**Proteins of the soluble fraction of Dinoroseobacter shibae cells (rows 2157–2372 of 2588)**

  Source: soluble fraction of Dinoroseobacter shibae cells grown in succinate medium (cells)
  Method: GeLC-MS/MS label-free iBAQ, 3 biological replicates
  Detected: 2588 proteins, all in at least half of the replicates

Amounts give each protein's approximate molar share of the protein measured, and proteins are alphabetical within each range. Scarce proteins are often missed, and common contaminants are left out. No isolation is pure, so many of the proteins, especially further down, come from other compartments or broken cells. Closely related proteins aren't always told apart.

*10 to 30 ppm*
Dshi_0011 (Type II secretory pathway, component PulF); Dshi_0086 (SOUL heme-binding protein[Dinoroseobacter shibae DFL-12 DSM 16493]); Dshi_0220 (putative oxidoreductase NAD-/NADP-dependent[Dinoroseobacter shibae DFL-12 DSM 16493]); Dshi_0323 (4Fe-4S ferredoxin-type domain-containing protein); Dshi_0329 (diguanylate cyclase/phosphodiesterase[Dinoroseobacter shibae DFL-12 DSM 16493]); Dshi_0357 (transcriptional regulator[Dinoroseobacter shibae DFL-12 DSM 16493]); Dshi_0411 (Uncharacterized protein); Dshi_0414 (GreA/GreB family elongation factor[Dinoroseobacter shibae DFL-12 DSM 16493]); Dshi_0429 (Uncharacterized conserved coiled coil protein); Dshi_0530 (ribose/xylose/arabinose/galactoside ABC-type[Dinoroseobacter shibae DFL-12 DSM 16493]); Dshi_0609 (transcriptional regulator, GntR family with[Dinoroseobacter shibae DFL-12 DSM 16493]); Dshi_0691 (hydantoin utilization protein A[Dinoroseobacter shibae DFL-12 DSM 16493]); Dshi_0692 (hydantoin utilization protein B[Dinoroseobacter shibae DFL-12 DSM 16493]); Dshi_0696 (3-isopropylmalate dehydratase, small subunit[Dinoroseobacter shibae DFL-12 DSM 16493]); Dshi_0906 (binding-protein-dependent transport systems[Dinoroseobacter shibae DFL-12 DSM 16493]); Dshi_1152 (phosphoadenosine phosphosulfate reductase[Dinoroseobacter shibae DFL-12 DSM 16493]); Dshi_1220 (Tripartite tricarboxylate transporter substrate binding protein); Dshi_1245 (glycoside hydrolase family 4[Dinoroseobacter shibae DFL-12 DSM 16493]); Dshi_1342 (helix-turn-helix type 11 domain protein[Dinoroseobacter shibae DFL-12 DSM 16493]); Dshi_1371 (ABC transporter related[Dinoroseobacter shibae DFL-12 DSM 16493]).
Dshi_1465 (GCN5-related N-acetyltransferase[Dinoroseobacter shibae DFL-12 DSM 16493]); Dshi_1518 (Inner-membrane translocator); Dshi_1597 (spermidine/putrescine import ATP-binding[Dinoroseobacter shibae DFL-12 DSM 16493]); Dshi_1672 (ribosomal RNA methyltransferase[Dinoroseobacter shibae DFL-12 DSM 16493]); Dshi_1689 (DNA-glycosylase family protein[Dinoroseobacter shibae DFL-12 DSM 16493]); Dshi_1865 (HEPN domain-containing protein); Dshi_1868 (putative glutamate synthase large subunit-like[Dinoroseobacter shibae DFL-12 DSM 16493]); Dshi_1904 (AlgX/AlgJ SGNH hydrolase-like domain-containing protein); Dshi_1985 (aldo/keto reductase family protein[Dinoroseobacter shibae DFL-12 DSM 16493]); Dshi_2010 (phosphonates import ATP-binding protein[Dinoroseobacter shibae DFL-12 DSM 16493]); Dshi_2198 (MOSC domain-containing protein); Dshi_2236 (Uncharacterized protein); Dshi_2238 (transcriptional regulator[Dinoroseobacter shibae DFL-12 DSM 16493]); Dshi_2263 (putative sarcosine oxidase[Dinoroseobacter shibae DFL-12 DSM 16493]); Dshi_2322 (DUF1326 domain-containing protein); Dshi_2376 (Uncharacterized protein); Dshi_2443 (3-hydroxyisobutyrate dehydrogenase related[Dinoroseobacter shibae DFL-12 DSM 16493]); Dshi_2484 (cytochrome containing L-lactate dehydrogenase[Dinoroseobacter shibae DFL-12 DSM 16493]); Dshi_2601 (putative transcriptional regulator[Dinoroseobacter shibae DFL-12 DSM 16493]); Dshi_2676 (histidine kinase[Dinoroseobacter shibae DFL-12 DSM 16493]).
Dshi_2710 (HI0933 family protein); Dshi_2802 (oxidoreductase[Dinoroseobacter shibae DFL-12 DSM 16493]); Dshi_2827 (Lipid/polyisoprenoid-binding YceI-like domain-containing protein); Dshi_2905 (DUF58 domain-containing protein); Dshi_2922 (DUF2161 domain-containing phosphodiesterase); Dshi_2985 (HTH-type transcriptional regulator[Dinoroseobacter shibae DFL-12 DSM 16493]); Dshi_3065 (EAL domain protein[Dinoroseobacter shibae DFL-12 DSM 16493]); Dshi_3077 (Uncharacterized protein); Dshi_3085 (putative acyl-CoA dehydrogenase family protein[Dinoroseobacter shibae DFL-12 DSM 16493]); Dshi_3102 (Uncharacterized protein); Dshi_3241 (lipopolysaccharide core biosynthesis[Dinoroseobacter shibae DFL-12 DSM 16493]); Dshi_3264 (flagellar MS-ring protein FliF[Dinoroseobacter shibae DFL-12 DSM 16493]); Dshi_3302 (Pentapeptide repeat protein); Dshi_3352 (AttH domain-containing protein); Dshi_3498 (Protoheme ferro-lyase ferrochelatase[Dinoroseobacter shibae DFL-12 DSM 16493]); Dshi_3595 (ErfK/YbiS/YcfS/YnhG family protein[Dinoroseobacter shibae DFL-12 DSM 16493]); Dshi_3607 (ErfK/YbiS/YcfS/YnhG family protein[Dinoroseobacter shibae DFL-12 DSM 16493]); Dshi_3680 (resolvase[Dinoroseobacter shibae DFL-12 DSM 16493]); Dshi_3813 (transcriptional regulator[Dinoroseobacter shibae DFL-12 DSM 16493]); Dshi_3858 (protein of unknown function DUF940 membrane[Dinoroseobacter shibae DFL-12 DSM 16493]).
Dshi_3898 (alpha amylase catalytic region[Dinoroseobacter shibae DFL-12 DSM 16493]); Dshi_3913 (potassium uptake system protein TrkA[Dinoroseobacter shibae DFL-12 DSM 16493]); Dshi_3926 (Amidoligase enzyme); Dshi_4135 (coenzyme F420 hydrogenase/dehydrogenase, beta[Dinoroseobacter shibae DFL-12 DSM 16493]); Dshi_4202 (carbon monoxide dehydrogenase large chain CoxL[Dinoroseobacter shibae DFL-12 DSM 16493]).

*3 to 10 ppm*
aat (Leucyl/phenylalanyl-tRNA--protein transferase); Dshi_0005 (Uncharacterized protein); Dshi_0033 (protein of unknown function DUF343[Dinoroseobacter shibae DFL-12 DSM 16493]); Dshi_0053 (HI0933 family protein[Dinoroseobacter shibae DFL-12 DSM 16493]); Dshi_0095 (Bacteriophage Mu GpT domain-containing protein); Dshi_0104 (GCN5-related N-acetyltransferase[Dinoroseobacter shibae DFL-12 DSM 16493]); Dshi_0115 (putative methyltransferase[Dinoroseobacter shibae DFL-12 DSM 16493]); Dshi_0124 (intracellular protease[Dinoroseobacter shibae DFL-12 DSM 16493]); Dshi_0127 (Uncharacterized protein); Dshi_0128 (Uncharacterized protein); Dshi_0177 (Uncharacterized protein); Dshi_0215 (DUF6473 domain-containing protein); Dshi_0252 (transcriptional regulator[Dinoroseobacter shibae DFL-12 DSM 16493]); Dshi_0254 (ribonuclease T2[Dinoroseobacter shibae DFL-12 DSM 16493]); Dshi_0334 (integral membrane sensor signal transduction[Dinoroseobacter shibae DFL-12 DSM 16493]); Dshi_0364 (protein of unknown function DUF195[Dinoroseobacter shibae DFL-12 DSM 16493]); Dshi_0467 (sensor histidine kinase[Dinoroseobacter shibae DFL-12 DSM 16493]); Dshi_0487 (Tetratricopeptide repeat protein); Dshi_0498 (Uncharacterized protein); Dshi_0538 (protein of unknown function DUF1045[Dinoroseobacter shibae DFL-12 DSM 16493]); Dshi_0557 (GreA/GreB family elongation factor[Dinoroseobacter shibae DFL-12 DSM 16493]); Dshi_0575 (Uncharacterized protein); Dshi_0658 (ABC peptide transporter[Dinoroseobacter shibae DFL-12 DSM 16493]); Dshi_0666 (nitrogen fixation protein fixH[Dinoroseobacter shibae DFL-12 DSM 16493]); Dshi_0695 (3-isopropylmalate dehydratase, large subunit[Dinoroseobacter shibae DFL-12 DSM 16493]); Dshi_0711 (transcriptional regulator[Dinoroseobacter shibae DFL-12 DSM 16493]).
Dshi_0713 (poly(3-hydroxybutyrate) depolymerase-like[Dinoroseobacter shibae DFL-12 DSM 16493]); Dshi_0759 (Uncharacterized protein); Dshi_0769 (cold-shock DNA-binding domain protein[Dinoroseobacter shibae DFL-12 DSM 16493]); Dshi_0790 (Type IV pilus biogenesis); Dshi_0810 (DUF4160 domain-containing protein); Dshi_0840 (transcriptional regulator[Dinoroseobacter shibae DFL-12 DSM 16493]); Dshi_0853 (AMP-dependent synthetase and ligase[Dinoroseobacter shibae DFL-12 DSM 16493]); Dshi_0855 (transglutaminase domain protein[Dinoroseobacter shibae DFL-12 DSM 16493]); Dshi_0864 ((2Fe-2S)-binding domain protein[Dinoroseobacter shibae DFL-12 DSM 16493]); Dshi_0870 (transcriptional regulator[Dinoroseobacter shibae DFL-12 DSM 16493]); Dshi_0887 (serine--glyoxylate transaminase[Dinoroseobacter shibae DFL-12 DSM 16493]); Dshi_0902 (protein of unknown function DUF214[Dinoroseobacter shibae DFL-12 DSM 16493]); Dshi_0904 (Uncharacterized protein); Dshi_1020 (Uncharacterized protein); Dshi_1056 (polysaccharide deacetylase[Dinoroseobacter shibae DFL-12 DSM 16493]); Dshi_1086 (Uncharacterized protein); Dshi_1114 (tRNA(Ile)-lysidine synthetase[Dinoroseobacter shibae DFL-12 DSM 16493]); Dshi_1117 (thioesterase superfamily protein[Dinoroseobacter shibae DFL-12 DSM 16493]); Dshi_1145 (SURF1-like protein); Dshi_1148 (GCN5-related N-acetyltransferase[Dinoroseobacter shibae DFL-12 DSM 16493]); Dshi_1155 (uroporphyrin-III C-methyltransferase[Dinoroseobacter shibae DFL-12 DSM 16493]); Dshi_1162 (acriflavin resistance protein[Dinoroseobacter shibae DFL-12 DSM 16493]); Dshi_1249 (transcriptional regulator[Dinoroseobacter shibae DFL-12 DSM 16493]); Dshi_1304 (enoyl-CoA hydratase/isomerase[Dinoroseobacter shibae DFL-12 DSM 16493]); Dshi_1329 (proton-translocating NADH-quinone[Dinoroseobacter shibae DFL-12 DSM 16493]); Dshi_1345 (sec-independent protein translocase[Dinoroseobacter shibae DFL-12 DSM 16493]).
Dshi_1378 (quinone dependent NAD(P)H dehydrogenase[Dinoroseobacter shibae DFL-12 DSM 16493]); Dshi_1405 (transcriptional regulator[Dinoroseobacter shibae DFL-12 DSM 16493]); Dshi_1416 (ABC transporter related[Dinoroseobacter shibae DFL-12 DSM 16493]); Dshi_1430 (aldehyde dehydrogenase[Dinoroseobacter shibae DFL-12 DSM 16493]); Dshi_1431 (transcriptional regulator[Dinoroseobacter shibae DFL-12 DSM 16493]); Dshi_1438 (substrate-binding region of ABC-type glycine[Dinoroseobacter shibae DFL-12 DSM 16493]); Dshi_1439 (pyridoxal phosphate-dependent enzyme[Dinoroseobacter shibae DFL-12 DSM 16493]); Dshi_1491 (transcriptional regulator[Dinoroseobacter shibae DFL-12 DSM 16493]); Dshi_1576 (tRNA-dihydrouidine synthase[Dinoroseobacter shibae DFL-12 DSM 16493]); Dshi_1737 (Uncharacterized protein); Dshi_1746 (HTH-type transcriptional regulator[Dinoroseobacter shibae DFL-12 DSM 16493]); Dshi_1762 (putative indolepyruvate oxidoreductase[Dinoroseobacter shibae DFL-12 DSM 16493]); Dshi_1766 (LysM domain-containing protein); Dshi_1855 (cytochrome c biogenesis ATP-binding export[Dinoroseobacter shibae DFL-12 DSM 16493]); Dshi_1870 (putative glutamine amidotransferase[Dinoroseobacter shibae DFL-12 DSM 16493]); Dshi_1947 (ribose import ATP-binding protein[Dinoroseobacter shibae DFL-12 DSM 16493]); Dshi_1951 (RND efflux pump membrane fusion protein barrel-sandwich domain-containing protein); Dshi_1984 (putative HTH-type transcriptional regulator[Dinoroseobacter shibae DFL-12 DSM 16493]); Dshi_2111 (formyltetrahydrofolate deformylase[Dinoroseobacter shibae DFL-12 DSM 16493]); Dshi_2118 (HTH-type transcriptional regulator[Dinoroseobacter shibae DFL-12 DSM 16493]); Dshi_2130 (putative colicin V production protein[Dinoroseobacter shibae DFL-12 DSM 16493]); Dshi_2178 (Terminase large subunit gp17-like C-terminal domain-containing protein); Dshi_2208 (putative D-alanyl-D-alanine[Dinoroseobacter shibae DFL-12 DSM 16493]); Dshi_2210 (Rhamnogalacturonase A/B/Epimerase-like pectate lyase domain-containing protein); Dshi_2264 (putative sarcosine oxidase[Dinoroseobacter shibae DFL-12 DSM 16493]); Dshi_2266 (putative sarcosine oxidase, beta subunit[Dinoroseobacter shibae DFL-12 DSM 16493]).
Dshi_2283 (phenylacetone monooxygenase[Dinoroseobacter shibae DFL-12 DSM 16493]); Dshi_2290 (Uncharacterized protein); Dshi_2335 (Ribbon-helix-helix domain-containing protein); Dshi_2341 (putative TRAP C4-dicarboxylate transport system[Dinoroseobacter shibae DFL-12 DSM 16493]); Dshi_2384 (Integral membrane protein); Dshi_2427 (Zinc-finger domain-containing protein); Dshi_2429 (carbohydrate kinase[Dinoroseobacter shibae DFL-12 DSM 16493]); Dshi_2435 (transcriptional regulator[Dinoroseobacter shibae DFL-12 DSM 16493]); Dshi_2467 (Uncharacterized protein); Dshi_2523 (putative hydrogen peroxide-inducible genes[Dinoroseobacter shibae DFL-12 DSM 16493]); Dshi_2567 (multi-sensor signal transduction histidine[Dinoroseobacter shibae DFL-12 DSM 16493]); Dshi_2580 (ATP-dependent RNA helicase[Dinoroseobacter shibae DFL-12 DSM 16493]); Dshi_2587 (mRNA 3-end processing factor); Dshi_2635 (Pentapeptide repeat protein); Dshi_2642 (DUF4239 domain-containing protein); Dshi_2649 (prolipoprotein diacylglyceryl transferase[Dinoroseobacter shibae DFL-12 DSM 16493]); Dshi_2667 (ABC transporter[Dinoroseobacter shibae DFL-12 DSM 16493]); Dshi_2675 (GfdT protein); Dshi_2703 (Uncharacterized protein); Dshi_2795 (RRN7-type domain-containing protein); Dshi_2846 (inner-membrane translocator[Dinoroseobacter shibae DFL-12 DSM 16493]); Dshi_2863 (Glycosyltransferase); Dshi_2894 (Glycolate oxidase iron-sulfur subunit); Dshi_2928 (UPF0260 protein Dshi_2928); Dshi_2938 (conserved hypohtetical protein[Dinoroseobacter shibae DFL-12 DSM 16493]); Dshi_2958 (putative xanthine dehydrogenase[Dinoroseobacter shibae DFL-12 DSM 16493]).
Dshi_2990 (HTH-type transcriptional regulator[Dinoroseobacter shibae DFL-12 DSM 16493]); Dshi_3000 (malonyl-CoA decarboxylase[Dinoroseobacter shibae DFL-12 DSM 16493]); Dshi_3038 (transcriptional regulator[Dinoroseobacter shibae DFL-12 DSM 16493]); Dshi_3054 (phospholipid/glycerol acyltransferase[Dinoroseobacter shibae DFL-12 DSM 16493]); Dshi_3057 (MJ0042 family finger-like protein[Dinoroseobacter shibae DFL-12 DSM 16493]); Dshi_3105 (CDP-diacylglycerol--glycerol-3-phosphate[Dinoroseobacter shibae DFL-12 DSM 16493]); Dshi_3114 (DUF58 domain-containing protein); Dshi_3151 (transcriptional regulator[Dinoroseobacter shibae DFL-12 DSM 16493]); Dshi_3203 (ureidoglycolatehydrolase[Dinoroseobacter shibae DFL-12 DSM 16493]); Dshi_3235 (Uncharacterized protein); Dshi_3251 (flagellar basal-body rod protein FlgF[Dinoroseobacter shibae DFL-12 DSM 16493]); Dshi_3265 (flagellar biosynthesis protein FliH[Dinoroseobacter shibae DFL-12 DSM 16493]); Dshi_3267 (flagellar biosynthesis protein FliP[Dinoroseobacter shibae DFL-12 DSM 16493]); Dshi_3273 (Lipid A biosynthesis acyltransferase); Dshi_3340 (Probable queuosine precursor transporter); Dshi_3505 (transcriptional regulator[Dinoroseobacter shibae DFL-12 DSM 16493]); Dshi_3548 (ATPase[Dinoroseobacter shibae DFL-12 DSM 16493]); Dshi_3558 (Uncharacterized protein); Dshi_3559 (DNA polymerase III subunit epsilon[Dinoroseobacter shibae DFL-12 DSM 16493]); Dshi_3569 (DNA repair protein RadC[Dinoroseobacter shibae DFL-12 DSM 16493]); Dshi_3587 (Lipopolysaccharide export system protein LptC); Dshi_3603 (heavy metal transporting P-type ATPase[Dinoroseobacter shibae DFL-12 DSM 16493]); Dshi_3629 (phage integrase[Dinoroseobacter shibae DFL-12 DSM 16493]); Dshi_3632 (L-carnitine dehydratase/bile acid-inducible[Dinoroseobacter shibae DFL-12 DSM 16493]); Dshi_3652 (Predicted pPIWI-associating nuclease domain-containing protein); Dshi_3686 (ATPase[Dinoroseobacter shibae DFL-12 DSM 16493]).
Dshi_3765 (protein of unknown function DUF411[Dinoroseobacter shibae DFL-12 DSM 16493]); Dshi_3783 (cytochrome c-like protein[Dinoroseobacter shibae DFL-12 DSM 16493]); Dshi_3819 (phenylacetate-CoA oxygenase[Dinoroseobacter shibae DFL-12 DSM 16493]); Dshi_3852 (HTH DNA binding domain-containing protein); Dshi_3870 (peptidase S1 and S6 chymotrypsin/Hap[Dinoroseobacter shibae DFL-12 DSM 16493]); Dshi_3894 (cytochrome c[Dinoroseobacter shibae DFL-12 DSM 16493]); Dshi_3911 (protease Do[Dinoroseobacter shibae DFL-12 DSM 16493]); Dshi_3967 (transcriptional regulator[Dinoroseobacter shibae DFL-12 DSM 16493]); Dshi_3984 (Uncharacterized protein); Dshi_4027 (phage integrase[Dinoroseobacter shibae DFL-12 DSM 16493]); Dshi_4052 (cytochrome c biogenesis protein CcmG[Dinoroseobacter shibae DFL-12 DSM 16493]); Dshi_4054 (cytochrome c biogenesis protein CcmI[Dinoroseobacter shibae DFL-12 DSM 16493]); Dshi_4084 (resolvase[Dinoroseobacter shibae DFL-12 DSM 16493]); Dshi_4105 (resolvase domain protein[Dinoroseobacter shibae DFL-12 DSM 16493]); Dshi_4194 (gamma-glutamyltransferase[Dinoroseobacter shibae DFL-12 DSM 16493]); Dshi_4217 (transcriptional regulator, LacI family[Dinoroseobacter shibae DFL-12 DSM 16493]); Dshi_4226 (Rhodanese domain-containing protein); Dshi_5008 (L-serine dehydratase[Dinoroseobacter shibae DFL-12 DSM 16493]); lpxK (Tetraacyldisaccharide 4'-kinase); rnhB (Ribonuclease HII); ureF (Urease accessory protein UreF).